**histidyl-tRNA synthetase 2, mitochondrial (HARS2), Equus caballus**

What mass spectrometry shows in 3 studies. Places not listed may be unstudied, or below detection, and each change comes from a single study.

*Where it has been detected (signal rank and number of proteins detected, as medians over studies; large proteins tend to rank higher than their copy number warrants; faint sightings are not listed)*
* left ventricle; no. 2000 of 3600 (2 studies, 1800 to 2200)
* right atrium; no. 2100 of 3900 (2 studies, 1800 to 2400)
* left atrium; no. 1900 of 3100 (3 studies, 1000 to 2300)
* right ventricle; no. 2400 of 4600 (1 study)